Proteome of an Anaerobutyricum hallii and Roseburia intestinalis co-culture grown on fructose (cell pellets) (1 to 234 of 1879)

Two butyrate-producing human gut bacteria were grown together anaerobically in YCFA medium with fructose, and proteins were extracted from the harvested cells. Roseburia intestinalis ferments dietary carbohydrates to butyrate. Anaerobutyricum hallii also makes butyrate and carries a propanediol-utilization (Pdu) system for glycerol and 1,2-propanediol. Proteins of both species are pooled.

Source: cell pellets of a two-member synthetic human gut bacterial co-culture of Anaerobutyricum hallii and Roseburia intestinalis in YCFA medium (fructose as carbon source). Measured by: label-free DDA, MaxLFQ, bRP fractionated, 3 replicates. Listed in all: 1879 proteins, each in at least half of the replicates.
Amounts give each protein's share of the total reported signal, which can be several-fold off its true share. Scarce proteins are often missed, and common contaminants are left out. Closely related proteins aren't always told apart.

1. acetyl-CoA C-acetyltransferase (WP_096238950.1) [20000 ppm]
2. elongation factor Tu (WP_006859046.1) [18000 ppm]
3. acetyl-CoA C-acetyltransferase (WP_015560964.1) [12000 ppm]
4. 3-hydroxyacyl-CoA dehydrogenase (WP_015520873.1) [12000 ppm]
5. hypothetical protein (WP_006858743.1) [9600 ppm]
6. type I glyceraldehyde-3-phosphate dehydrogenase (WP_096239477.1) [9500 ppm]
7. enoyl-CoA hydratase (WP_096238951.1) from Anaerobutyricum hallii [9500 ppm]
8. 50S ribosomal protein L10 (WP_006855725.1) from Roseburia intestinalis [9300 ppm]
9. substrate-binding domain-containing protein (WP_006855636.1) from Roseburia intestinalis [8900 ppm]
10. cold-shock protein (WP_006858140.1) from Roseburia intestinalis [8400 ppm, seen in 2 of 3]
11. extracellular solute-binding protein (WP_006856622.1) from Roseburia intestinalis [8300 ppm]
12. type I glyceraldehyde-3-phosphate dehydrogenase (WP_006858106.1) [7900 ppm]
13. pyruvate:ferredoxin (flavodoxin) oxidoreductase (WP_006857953.1) from Roseburia intestinalis [6900 ppm]
14. hypothetical protein (WP_006858744.1) [6700 ppm]
15. diol dehydratase small subunit (WP_096241301.1) from Anaerobutyricum hallii [6300 ppm]
16. electron transfer flavoprotein subunit beta/FixA family protein (WP_006855163.1) [6000 ppm]
17. sugar ABC transporter substrate-binding protein (WP_055195091.1) from Roseburia intestinalis [6000 ppm]
18. electron transfer flavoprotein subunit beta/FixA family protein (WP_021906452.1) from Anaerobutyricum hallii [5900 ppm]
19. pyruvate, phosphate dikinase (WP_134523355.1) from Roseburia intestinalis [5900 ppm]
20. propanediol/glycerol family dehydratase large subunit (WP_096241303.1) from Anaerobutyricum hallii [5700 ppm]
21. trigger factor (WP_006858219.1) from Roseburia intestinalis [5600 ppm]
22. elongation factor Tu (WP_096241211.1) from Anaerobutyricum hallii [5400 ppm]
23. sn-glycerol-3-phosphate ABC transporter ATP-binding protein UgpC (WP_015521323.1) from Roseburia intestinalis [5400 ppm]
24. class II fructose-1,6-bisphosphate aldolase (WP_006855227.1) [5300 ppm]
25. dihydroxyacetone kinase subunit DhaK (WP_096239601.1) from Anaerobutyricum hallii [5300 ppm]
26. triose-phosphate isomerase (WP_005350609.1) [5200 ppm]
27. ABC transporter substrate-binding protein (WP_006855941.1) from Roseburia intestinalis [5200 ppm]
28. electron transfer flavoprotein subunit alpha/FixB family protein (WP_006855162.1) from Roseburia intestinalis [5200 ppm]
29. 50S ribosomal protein L23 (WP_006857866.1) [5100 ppm]
30. ketol-acid reductoisomerase (WP_005346657.1) from Anaerobutyricum hallii [5000 ppm]
31. 3-hydroxybutyryl-CoA dehydratase (WP_006855857.1) from Roseburia intestinalis [4700 ppm]
32. elongation factor G (WP_055195251.1) from Roseburia intestinalis [4700 ppm]
33. pyruvate:ferredoxin (flavodoxin) oxidoreductase (WP_096239028.1) from Anaerobutyricum hallii [4700 ppm]
34. 50S ribosomal protein L7/L12 (WP_096241089.1) [4600 ppm]
35. hypothetical protein (WP_021907751.1) [4500 ppm]
36. electron transfer flavoprotein subunit alpha/FixB family protein (WP_044921142.1) [4500 ppm]
37. 3-hydroxybutyryl-CoA dehydrogenase (WP_005343419.1) [4500 ppm]
38. NADH peroxidase (WP_006857073.1) [4400 ppm]
39. acyl-CoA dehydrogenase (WP_006855164.1) [4400 ppm]
40. FAD-binding oxidoreductase (WP_096239524.1) [4300 ppm]
41. 6,7-dimethyl-8-ribityllumazine synthase (WP_096241399.1) from Anaerobutyricum hallii [4300 ppm]
42. phosphoenolpyruvate carboxykinase (ATP) (WP_006858020.1) from Roseburia intestinalis [4200 ppm]
43. propanediol utilization microcompartment protein PduB (WP_021907063.1) [4100 ppm]
44. elongation factor Ts (WP_006857464.1) from Roseburia intestinalis [4100 ppm]
45. 30S ribosomal protein S5 (WP_021907837.1) [4000 ppm]
46. 50S ribosomal protein L7/L12 (WP_006855724.1) from Roseburia intestinalis [4000 ppm]
47. 30S ribosomal protein S1 (WP_006858040.1) from Roseburia intestinalis [4000 ppm]
48. triose-phosphate isomerase (WP_006858104.1) [4000 ppm]
49. glycerol kinase GlpK (WP_096239004.1) from Anaerobutyricum hallii [3900 ppm]
50. ribosome-associated translation inhibitor RaiA (WP_006856398.1) [3900 ppm]
51. NADP-specific glutamate dehydrogenase (WP_006855284.1) from Roseburia intestinalis [3800 ppm]
52. glucose-6-phosphate isomerase (WP_021907780.1) from Anaerobutyricum hallii [3700 ppm]
53. 50S ribosomal protein L24 (WP_044922584.1) [3600 ppm]
54. glucose-6-phosphate isomerase (WP_044999084.1) [3600 ppm]
55. propanediol/glycerol family dehydratase medium subunit (WP_096241302.1) from Anaerobutyricum hallii [3500 ppm]
56. bifunctional 4-hydroxy-3-methylbut-2-enyl diphosphate reductase/30S ribosomal protein S1 (WP_096239574.1) from Anaerobutyricum hallii [3500 ppm]
57. HPr family phosphocarrier protein (WP_015561166.1) from Roseburia intestinalis [3400 ppm]
58. propanediol utilization microcompartment protein PduA (WP_005344403.1) [3400 ppm]
59. acyl-CoA dehydrogenase (WP_021906453.1) [3300 ppm]
60. phosphoglycerate kinase (WP_005350607.1) [3300 ppm]
61. 50S ribosomal protein L30 (WP_006857852.1) [3300 ppm]
62. phosphate acetyltransferase (WP_015561558.1) from Roseburia intestinalis [3300 ppm]
63. HU family DNA-binding protein (WP_006856310.1) [3200 ppm]
64. transketolase family protein (WP_096241215.1) from Anaerobutyricum hallii [3200 ppm]
65. 30S ribosomal protein S5 (WP_006857853.1) [3200 ppm]
66. chaperonin GroEL (WP_015520416.1) from Roseburia intestinalis [3200 ppm]
67. 50S ribosomal protein L5 (WP_006857857.1) [3200 ppm]
68. iron-containing alcohol dehydrogenase (WP_006858501.1) from Roseburia intestinalis [3200 ppm]
69. CS5D02G425100.1.cds1 [3200 ppm]
70. DUF2961 domain-containing protein (WP_006856942.1) [3100 ppm]
71. 50S ribosomal protein L1 (WP_006855727.1) from Roseburia intestinalis [3100 ppm]
72. ribosomal protein L5 (EET60115.1) from Marvinbryantia formatexigens [3100 ppm, seen in 2 of 3]
73. 30S ribosomal protein S10 (WP_015560093.1) [3000 ppm]
74. 50S ribosomal protein L30 (WP_005347554.1) [3000 ppm]
75. F0F1 ATP synthase subunit beta (WP_006855268.1) from Roseburia intestinalis [3000 ppm]
76. amino acid ABC transporter substrate-binding protein (WP_006857763.1) from Roseburia intestinalis [3000 ppm]
77. aldehyde dehydrogenase EutE (WP_021907072.1) [2900 ppm]
78. AbrB/MazE/SpoVT family DNA-binding domain-containing protein (WP_021906781.1) [2900 ppm]
79. class II fructose-1,6-bisphosphate aldolase (WP_096239083.1) from Anaerobutyricum hallii [2900 ppm]
80. phosphoglycerate kinase (WP_006858105.1) [2800 ppm]
81. CS5B02G162800.1 [2800 ppm]
82. cysteine synthase A (WP_006857199.1) from Roseburia intestinalis [2800 ppm]
83. NADP-specific glutamate dehydrogenase (WP_096239467.1) from Anaerobutyricum hallii [2800 ppm]
84. polymer-forming cytoskeletal protein (WP_015520458.1) from Roseburia intestinalis [2700 ppm]
85. 30S ribosomal protein S16 (WP_006858540.1) [2700 ppm]
86. ketol-acid reductoisomerase (WP_006858754.1) from Roseburia intestinalis [2600 ppm]
87. 30S ribosomal protein S8 (WP_006857855.1) from Roseburia intestinalis [2600 ppm]
88. acyl-CoA dehydrogenase (WP_021907153.1) [2600 ppm]
89. elongation factor Ts (WP_096239902.1) [2500 ppm]
90. pyruvate:ferredoxin (flavodoxin) oxidoreductase (WP_005929090.1) from Faecalibacterium prausnitzii [2500 ppm]
91. butyryl-CoA:acetate CoA-transferase (WP_096238955.1) from Anaerobutyricum hallii [2500 ppm]
92. 50S ribosomal protein L4 (WP_021907828.1) [2500 ppm]
93. biotin/lipoyl-binding protein (WP_006858048.1) from Roseburia intestinalis [2500 ppm]
94. ABC transporter substrate-binding protein (WP_006856202.1) from Roseburia intestinalis [2500 ppm]
95. fucose isomerase (WP_006858124.1) from Roseburia intestinalis [2500 ppm]
96. PTS mannose transporter subunit IIAB (WP_096239530.1) from Anaerobutyricum hallii [2500 ppm]
97. DNA-directed RNA polymerase subunit alpha (WP_006857843.1) [2500 ppm]
98. PLP-dependent transferase (WP_006857946.1) from Roseburia intestinalis [2400 ppm]
99. electron transfer flavoprotein subunit beta/FixA family protein (WP_021907151.1) [2400 ppm]
100. 50S ribosomal protein L18 (WP_006857854.1) [2400 ppm]
101. pyruvate, phosphate dikinase (WP_096240195.1) [2400 ppm]
102. 30S ribosomal protein S16 (WP_021908295.1) [2400 ppm, seen in 2 of 3]
103. Glu/Leu/Phe/Val dehydrogenase, dimerization domain protein (EET58217.1) from Marvinbryantia formatexigens [2300 ppm]
104. phosphoenolpyruvate carboxykinase (ATP) (WP_096238871.1) [2300 ppm]
105. 50S ribosomal protein L2 (WP_015519990.1) from Roseburia intestinalis [2200 ppm]
106. 30S ribosomal protein S7 (WP_005344954.1) from Anaerobutyricum hallii [2200 ppm]
107. ribosome recycling factor (WP_006858907.1) from Roseburia intestinalis [2200 ppm]
108. substrate-binding domain-containing protein (WP_096241174.1) from Anaerobutyricum hallii [2200 ppm, seen in 2 of 3]
109. acetate kinase (WP_006858548.1) from Roseburia intestinalis [2100 ppm]
110. propionyl-CoA carboxylase subunit beta (WP_022113033.1) from Roseburia intestinalis [2100 ppm]
111. 50S ribosomal protein L6 (WP_096241125.1) from Anaerobutyricum hallii [2100 ppm]
112. 50S ribosomal protein L1 (WP_021906549.1) [2100 ppm]
113. 4Fe-4S binding protein (WP_015560436.1) from Roseburia intestinalis [2100 ppm]
114. fructose-6-phosphate aldolase (WP_006858099.1) from Roseburia intestinalis [2000 ppm]
115. 6-phosphofructokinase (WP_006855573.1) from Roseburia intestinalis [2000 ppm]
116. elongation factor G (WP_096241212.1) [2000 ppm]
117. 30S ribosomal protein S20 (WP_006858416.1) [1900 ppm]
118. glycoside hydrolase family 32 protein (WP_006856626.1) from Roseburia intestinalis [1900 ppm]
119. molecular chaperone DnaK (WP_006857009.1) from Roseburia intestinalis [1900 ppm]
120. 30S ribosomal protein S13 (WP_015560096.1) [1900 ppm]
121. 50S ribosomal protein L4 (WP_006857867.1) from Roseburia intestinalis [1900 ppm]
122. sugar ABC transporter substrate-binding protein (WP_134523148.1) from Roseburia intestinalis [1900 ppm]
123. FGGY-family carbohydrate kinase (WP_096239235.1) [1900 ppm]
124. F0F1 ATP synthase subunit alpha (WP_006855266.1) [1900 ppm]
125. ribosomal protein L2 (EET60106.1) from Marvinbryantia formatexigens [1800 ppm, seen in 2 of 3]
126. DUF1667 domain-containing protein (WP_005347562.1) [1800 ppm]
127. electron transport complex subunit RsxC (WP_006858037.1) from Roseburia intestinalis [1800 ppm]
128. hypothetical protein (WP_006856140.1) from Roseburia intestinalis [1800 ppm]
129. peptidylprolyl isomerase (WP_006855677.1) from Roseburia intestinalis [1800 ppm]
130. chaperonin GroEL (WP_096240551.1) from Anaerobutyricum hallii [1700 ppm]
131. DNA-directed RNA polymerase subunit alpha (WP_096241115.1) from Anaerobutyricum hallii [1700 ppm]
132. aspartate-semialdehyde dehydrogenase (WP_021907265.1) [1700 ppm]
133. GGGtGRT protein (WP_096240224.1) [1700 ppm]
134. 50S ribosomal protein L31 (WP_006859131.1) [1700 ppm]
135. bifunctional diaminohydroxyphosphoribosylaminopyrimidine deaminase/5-amino-6-(5-phosphoribosylamino)uracil reductase RibD (WP_096241401.1) from Anaerobutyricum hallii [1700 ppm]
136. phosphate/phosphite/phosphonate ABC transporter substrate-binding protein (WP_044998452.1) from Roseburia intestinalis [1700 ppm]
137. O-acetylhomoserine aminocarboxypropyltransferase/cysteine synthase (WP_006857198.1) from Roseburia intestinalis [1700 ppm]
138. 50S ribosomal protein L19 (WP_021908291.1) [1700 ppm]
139. 50S ribosomal protein L18 (WP_005347549.1) [1700 ppm]
140. sporulation protein YtfJ (WP_006856006.1) from Roseburia intestinalis [1600 ppm]
141. 50S ribosomal protein L5 (WP_021907834.1) [1600 ppm]
142. trigger factor (WP_096239362.1) from Anaerobutyricum hallii [1600 ppm]
143. NAD(P)/FAD-dependent oxidoreductase (WP_096241122.1) from Anaerobutyricum hallii [1600 ppm]
144. 30S ribosomal protein S7 (WP_006859056.1) from Roseburia intestinalis [1600 ppm]
145. 30S ribosomal protein S4 (WP_006857844.1) from Roseburia intestinalis [1600 ppm]
146. methylglyoxal synthase (WP_006856155.1) from Roseburia intestinalis [1600 ppm]
147. electron transfer flavoprotein subunit alpha/FixB family protein (WP_021907152.1) [1500 ppm]
148. hypothetical protein (WP_021907125.1) [1500 ppm]
149. GDP-mannose 4,6-dehydratase (WP_006855891.1) from Roseburia intestinalis [1500 ppm]
150. butyryl-CoA:acetate CoA-transferase (WP_006857316.1) from Roseburia intestinalis [1500 ppm]
151. chemotaxis protein CheW (WP_006857472.1) [1500 ppm]
152. 50S ribosomal protein L23 (WP_096241127.1) [1500 ppm]
153. dihydroxyacetone kinase subunit L (WP_021907691.1) [1400 ppm]
154. polyribonucleotide nucleotidyltransferase (WP_015560481.1) from Roseburia intestinalis [1400 ppm]
155. HU family DNA-binding protein (WP_005348434.1) [1400 ppm]
156. chemotaxis protein CheV (WP_006855761.1) from Roseburia intestinalis [1400 ppm]
157. oxaloacetate decarboxylase subunit alpha (WP_006858046.1) from Roseburia intestinalis [1400 ppm]
158. transketolase family protein (WP_006858687.1) from Roseburia intestinalis [1400 ppm]
159. 50S ribosomal protein L10 (WP_096241090.1) from Anaerobutyricum hallii [1400 ppm]
160. 50S ribosomal protein L15 (WP_005347555.1) [1400 ppm]
161. adenylate kinase (WP_006857849.1) from Roseburia intestinalis [1400 ppm]
162. substrate-binding domain-containing protein (WP_006859059.1) from Roseburia intestinalis [1400 ppm]
163. cytidylate kinase-like family protein (WP_096238934.1) from Anaerobutyricum hallii [1400 ppm]
164. 30S ribosomal protein S6 (WP_006856615.1) [1400 ppm]
165. phosphate acetyltransferase (WP_096241283.1) from Anaerobutyricum hallii [1400 ppm]
166. 4Fe-4S dicluster domain-containing protein (WP_021908208.1) from Anaerobutyricum hallii [1300 ppm]
167. HPr family phosphocarrier protein (WP_021907115.1) [1300 ppm]
168. 50S ribosomal protein L16 (WP_006857862.1) [1300 ppm]
169. GTP cyclohydrolase II (WP_096241400.1) from Anaerobutyricum hallii [1300 ppm]
170. 50S ribosomal protein L2 (WP_021907829.1) from Anaerobutyricum hallii [1300 ppm]
171. 6-phosphofructokinase (WP_096239055.1) from Anaerobutyricum hallii [1300 ppm]
172. cell division protein FtsZ (WP_006856124.1) from Roseburia intestinalis [1300 ppm]
173. 50S ribosomal protein L21 (WP_006856084.1) [1300 ppm]
174. Hsp20/alpha crystallin family protein (WP_006858190.1) [1300 ppm]
175. 50S ribosomal protein L6 (WP_044999228.1) [1300 ppm]
176. ABC transporter substrate-binding protein (WP_006856799.1) from Roseburia intestinalis [1200 ppm]
177. phosphoenolpyruvate--protein phosphotransferase (WP_096240742.1) from Anaerobutyricum hallii [1200 ppm]
178. chemotaxis protein CheA (WP_015520447.1) from Roseburia intestinalis [1200 ppm]
179. cobalt chelatase (WP_006857392.1) from Roseburia intestinalis [1200 ppm]
180. 30S ribosomal protein S3 (WP_021907831.1) [1200 ppm]
181. PTS transporter subunit EIIA (WP_044998455.1) from Roseburia intestinalis [1200 ppm]
182. 30S ribosomal protein S13 (WP_021908065.1) [1200 ppm]
183. 30S ribosomal protein S15 (WP_021907117.1) [1200 ppm]
184. 2,3-bisphosphoglycerate-independent phosphoglycerate mutase (WP_006858103.1) from Roseburia intestinalis [1200 ppm]
185. glutamine synthetase (WP_006855226.1) from Roseburia intestinalis [1200 ppm]
186. glucose-1-phosphate adenylyltransferase (WP_082241348.1) from Roseburia intestinalis [1200 ppm]
187. ATP-dependent Clp endopeptidase proteolytic subunit ClpP (WP_006858218.1) [1200 ppm]
188. transcriptional regulator (WP_006855887.1) from Roseburia intestinalis [1200 ppm]
189. peptidylprolyl isomerase (WP_096239082.1) [1200 ppm]
190. ribosome recycling factor (WP_021907224.1) [1200 ppm]
191. ATP-dependent Clp endopeptidase proteolytic subunit ClpP (WP_096239363.1) from Anaerobutyricum hallii [1200 ppm]
192. 50S ribosomal protein L17 (WP_006857842.1) [1100 ppm]
193. 1-phosphofructokinase (WP_015521812.1) from Roseburia intestinalis [1100 ppm]
194. 50S ribosomal protein L24 (WP_006857858.1) [1100 ppm]
195. fibronectin type III domain protein (WP_006856382.1) from Roseburia intestinalis [1100 ppm]
196. carbohydrate kinase (WP_006856630.1) from Roseburia intestinalis [1100 ppm]
197. transcription elongation factor GreA (WP_096238997.1) [1100 ppm, seen in 2 of 3]
198. 30S ribosomal protein S2 (WP_022112309.1) [1100 ppm]
199. 50S ribosomal protein L3 (WP_096241128.1) [1100 ppm]
200. 30S ribosomal protein S8 (WP_096241126.1) from Anaerobutyricum hallii [1100 ppm]
201. single-stranded DNA-binding protein (WP_006856616.1) [1100 ppm]
202. methyl-accepting chemotaxis protein (WP_006858926.1) from Roseburia intestinalis [1100 ppm]
203. RnfABCDGE type electron transport complex subunit B (WP_006858033.1) from Roseburia intestinalis [1100 ppm]
204. carbohydrate ABC transporter substrate-binding protein (WP_134523057.1) from Roseburia intestinalis [1100 ppm]
205. 4-hydroxy-tetrahydrodipicolinate synthase (WP_096240845.1) from Anaerobutyricum hallii [1100 ppm]
206. glycoside hydrolase family 43 protein (WP_006859607.1) [1100 ppm]
207. elongation factor P (WP_006858652.1) from Roseburia intestinalis [1100 ppm]
208. CS3B02G186100.1 [1100 ppm]
209. 30S ribosomal protein S15 (WP_006858056.1) [1100 ppm]
210. transketolase (WP_006858688.1) from Roseburia intestinalis [1100 ppm]
211. ABC transporter substrate-binding protein (WP_096239088.1) from Anaerobutyricum hallii [1100 ppm]
212. YebC/PmpR family DNA-binding transcriptional regulator (WP_015560524.1) from Roseburia intestinalis [1100 ppm]
213. DNA-directed RNA polymerase subunit beta' (WP_006859048.1) from Roseburia intestinalis [1000 ppm]
214. 50S ribosomal protein L21 (WP_005343669.1) [1000 ppm]
215. 30S ribosomal protein S10 (WP_005347514.1) [1000 ppm]
216. 30S ribosomal protein S2 (WP_021907933.1) [1000 ppm]
217. molecular chaperone DnaK (WP_096240408.1) [1000 ppm]
218. polyribonucleotide nucleotidyltransferase (WP_096240249.1) [1000 ppm]
219. PTS mannose/fructose/sorbose transporter family subunit IID (WP_096239531.1) from Anaerobutyricum hallii [1000 ppm]
220. 50S ribosomal protein L13 (WP_005344638.1) [1000 ppm]
221. 30S ribosomal protein S9 (WP_006856368.1) from Roseburia intestinalis [1000 ppm]
222. serine--tRNA ligase (WP_006855678.1) from Roseburia intestinalis [1000 ppm]
223. 30S ribosomal protein S9 (WP_005344640.1) from Anaerobutyricum hallii [990 ppm]
224. septation protein SpoVG (WP_006856280.1) from Roseburia intestinalis [980 ppm]
225. elongation factor G (WP_096239564.1) from Anaerobutyricum hallii [980 ppm]
226. threonine synthase (WP_096240912.1) from Anaerobutyricum hallii [970 ppm]
227. CS3B02G186000.1.cds1 [960 ppm, seen in 2 of 3]
228. BMC domain-containing protein (WP_021907074.1) from Anaerobutyricum hallii [960 ppm]
229. IMP dehydrogenase (WP_006856976.1) from Roseburia intestinalis [960 ppm]
230. SDR family oxidoreductase (WP_021906390.1) [960 ppm]
231. 50S ribosomal protein L13 (WP_006856367.1) from Roseburia intestinalis [950 ppm]
232. phosphoenolpyruvate--protein phosphotransferase (WP_044998454.1) from Roseburia intestinalis [950 ppm]
233. pyridoxal 5'-phosphate synthase lyase subunit PdxS (WP_006857384.1) [940 ppm]
234. pyruvate kinase (WP_096241194.1) from Anaerobutyricum hallii [940 ppm]

Butyryl-CoA synthesis enzymes from both partners are prominent, including acetyl-CoA acetyltransferases, 3-hydroxyacyl-CoA dehydrogenases, enoyl-CoA hydratase and electron transfer flavoproteins. Sugar-binding ABC transporter components and the A. hallii glycerol/diol dehydratase with PduB are also among the leading proteins.